Shroom4 (Protein Shroom4), Mus musculus [Q1W617]

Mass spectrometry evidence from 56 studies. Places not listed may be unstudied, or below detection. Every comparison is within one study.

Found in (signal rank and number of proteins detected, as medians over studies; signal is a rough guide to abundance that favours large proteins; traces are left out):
  mammary tumor cells | no. 490 of 2700 (1 study)
  podocytes | no. 1600 of 7400 (1 study)
  pancreas | no. 2400 of 7900 (1 study)
  renal proximal tubule cells | no. 1300 of 2000 (1 study)
  glomeruli | no. 2900 of 9700 (1 study)
  bEnd.3 cells | no. 2200 of 5300 (2 studies, 1900 to 2600)
  glomerular endothelial cells | no. 2000 of 4000 (1 study)
  mIMCD3 cells | no. 2600 of 5400 (1 study)
  heart | no. 2500 of 4700 (4 studies, 370 to 2900)
  kidney glomerulus | no. 3500 of 8800 (1 study)
  glomerulus | no. 3200 of 7400 (2 studies, 3100 to 3400)
  spermatogonia | no. 3400 of 7300 (1 study)
  brain endothelial cells | no. 2800 of 4300 (3 studies, 1500 to 3100)
  kidney tubules | no. 3800 of 6100 (2 studies, 3400 to 4200)
  mini-oocytes | no. 4000 of 6000 (1 study)
  embryonic fibroblasts | no. 4500 of 7700 (3 studies, 2800 to 5000)
  lung | no. 4500 of 7700 (4 studies, 2100 to 5900)
  embryo head | no. 4600 of 7400 (1 study)
  brown adipose tissue | no. 4300 of 6300 (2 studies, 3000 to 5500)
  kidney | no. 4600 of 7400 (5 studies, 3600 to 5300)
  posterior presomitic mesoderm | no. 4900 of 7400 (1 study)
  forebrain | no. 5000 of 7600 (1 study)
  brain | no. 6600 of 11000 (1 study)

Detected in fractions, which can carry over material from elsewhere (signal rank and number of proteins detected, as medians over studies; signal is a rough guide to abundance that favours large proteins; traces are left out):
  brain endothelial cells, extracellular vesicles | no. 930 of 4900 (1 study)

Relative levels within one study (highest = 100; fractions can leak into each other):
  kidney 100, brain 59, liver 30

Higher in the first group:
  high-fat diet vs normal chow diet, in interscapular brown adipose tissue of mice: 1.4-fold (n=4)
  48 h of epiblast-like cell induction vs untreated, in mouse embryonic stem cells (E14TG2a) differentiated towards epiblast-like cells: quantified only in 48 h (n=4)
  IL-4 vs untreated, in cultured primary mouse mast cells: 1.8-fold (n=4)
  IgE and IL-4 vs untreated, in cultured primary mouse mast cells: 1.7-fold (n=4)
  IL-4 and IL-33 vs untreated, in cultured primary mouse mast cells: 1.9-fold (n=4)
  IgE, IL-4 and IL-33 vs untreated, in cultured primary mouse mast cells: 1.6-fold (n=4)
  postnatal day 5 vs day 2, in oocytes isolated from mouse ovaries: 3.2-fold (n=6)
  early pachytene vs zygotene spermatocytes, in sorted male germ cells from mouse testis: 4.3-fold (n=3)

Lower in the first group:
  day 3 vs day 0 of reprogramming, wild-type, in mouse embryonic fibroblasts and early iPSC colonies during reprogramming with Yamanaka factors: 4.5-fold (n=3)
  day 3 vs day 0 of reprogramming, CYLD-deficient, in mouse embryonic fibroblasts and early iPSC colonies during reprogramming with Yamanaka factors: 5.4-fold (n=3)
  Foxn1 overexpression vs GFP control, both in hypoxia, in cultured mouse keratinocytes co-cultured with dermal fibroblasts: 2.8-fold
  postnatal day 15 vs day 10, in oocytes isolated from mouse ovaries: 3.1-fold (n=6)

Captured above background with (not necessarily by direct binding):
  BirA*-Roquin-1 pull-down vs BirA* alone, in streptavidin pull-downs of BirA*-fusion proximity labeling in mouse embryonic fibroblasts (MEFs): 2.7-fold (n=4)
  PSD95 intrabody-TurboID vs control TurboID, AppNL-G-F mice, 6 months, in biotinylated proteins captured from hippocampal CA1 pyramidal neurons of mice: quantified only in APP 6m PSD95 (n=4)
  BirA*-LPP proximity labelling vs BirA* alone, in streptavidin pull-downs of biotinylated proteins from mouse im-PSC-C2 pancreatic fibroblasts: 3.5-fold (n=3)
  BirA*-PDLIM5 proximity labelling vs BirA* control, in streptavidin pull-downs of biotinylated proteins from mouse im-PSC-C2 pancreatic fibroblasts: 5.2-fold (n=3)
  BirA*-β-Pix proximity labelling vs BirA* control, in streptavidin pull-downs of biotinylated proteins from mouse im-PSC-C2 pancreatic fibroblasts: 18-fold (n=3)
  BirA*-palladin proximity labelling vs BirA* control, in streptavidin pull-downs of biotinylated proteins from mouse im-PSC-C2 pancreatic fibroblasts: 13-fold (n=3); this study has 3 more such comparisons
  p60-AmotL2 BioID vs empty vector BioID, both with biotin, in biotin-treated BioID pull-downs from mouse MS1 endothelial cells: quantified only in p60-AmotL2 (n=3)
  Avi-PLEKHS1 pull-down vs untagged control pull-down, Pten knockout, in streptavidin pull-downs from prostate of mice: 3.3-fold (n=3)
  Hic-5-BirA* pull-down vs BirA* empty vector pull-down, in streptavidin pull-downs of nuclear fractions from mouse squamous cell carcinoma cells expressing FAK: 1100-fold (n=3)

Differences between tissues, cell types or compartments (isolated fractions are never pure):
  kidney vs brain, in Mus musculus: 1.7-fold higher (n=2)
  lung vs liver, ZT10, in Mus musculus nuclear extract: quantified only in Lung ZT10 (n=3)
  mesangial cells vs endothelial cells, in Mus musculus: quantified only in endothelial (n=5)
  podocytes vs endothelial cells, in Mus musculus: quantified only in endothelial (n=5)

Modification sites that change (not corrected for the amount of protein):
  S1010 phosphorylation (Q1W617): Dp1Tyb (three Dyrk1a copies) vs Dp1Tyb with Dyrk1a reduced to two copies, in embryonic hearts of E13.5 mice: 1.3-fold lower (n=5)
  S1010 phosphorylation (Q1W617): etoposide (0.5 µM, 4 h) vs untreated, in mouse embryonic stem cells grown in SILAC medium: 1.7-fold higher (n=2)
  S1010 phosphorylation (Q1W617): Fgfr2 lacking exon 18 overexpression vs GFP, in mouse NMuMG mammary epithelial cells stably expressing the indicated construct: quantified only in Fgfr2-dE18 (n=4)
  S1010 phosphorylation (Q1W617): Fgfr2 lacking exon 18 fused to Bicc1 vs full-length Fgfr2 fused to Bicc1, in mouse NMuMG mammary epithelial cells stably expressing the indicated construct: 2-fold higher (n=3)
  S1050 phosphorylation (Q1W617): TrkC D240A;D242A knock-in vs wild type, in cortex of 4-6 week-old mice: 1.3-fold lower (n=4)
  S1050 phosphorylation (Q1W617): Fgfr2 lacking exon 18 overexpression vs GFP, in mouse NMuMG mammary epithelial cells stably expressing the indicated construct: 4.1-fold higher (n=4)
  S369 phosphorylation (Q1W617): Fgfr2 lacking exon 18 overexpression vs GFP, in mouse NMuMG mammary epithelial cells stably expressing the indicated construct: 2.8-fold higher (n=4)
  S369 phosphorylation (Q1W617): Fgfr2 lacking exon 18 vs full-length Fgfr2, in mouse NMuMG mammary epithelial cells stably expressing the indicated construct: 1.8-fold higher (n=4)
  S412 phosphorylation (Q1W617): TNF vs untreated, both insulin-stimulated, in mouse 3T3-L1 adipocytes differentiated in culture: 2.5-fold higher (n=4)
  S460 phosphorylation (Q1W617): 24 h of epiblast-like cell induction vs untreated, in mouse embryonic stem cells (E14TG2a) differentiated towards epiblast-like cells: 4.2-fold higher (n=4)
  S460 phosphorylation (Q1W617): 72 h of epiblast-like cell induction vs untreated, in mouse embryonic stem cells (E14TG2a) differentiated towards epiblast-like cells: 6.8-fold higher (n=4)
  S657 phosphorylation (Q1W617): 32 °C vs 37 °C, both in 350 mOsm/l medium, in quiescent primary lung fibroblasts from mice, grown to confluence in culture: 1.5-fold lower (n=2)
  S657 phosphorylation (Q1W617): Fgfr2 lacking exon 18 overexpression vs GFP, in mouse NMuMG mammary epithelial cells stably expressing the indicated construct: 2.3-fold higher (n=4)
  S657 phosphorylation (Q1W617): Fgfr2 lacking exon 18 vs full-length Fgfr2, in mouse NMuMG mammary epithelial cells stably expressing the indicated construct: 1.5-fold higher (n=4)
  S687 phosphorylation (Q1W617): etoposide (0.5 µM, 4 h) vs untreated, in mouse embryonic stem cells grown in SILAC medium: 2.2-fold higher (n=2)
  S722 phosphorylation (Q1W617): 72 h of epiblast-like cell induction vs untreated, in mouse embryonic stem cells (E14TG2a) differentiated towards epiblast-like cells: quantified only in 72 h (n=4)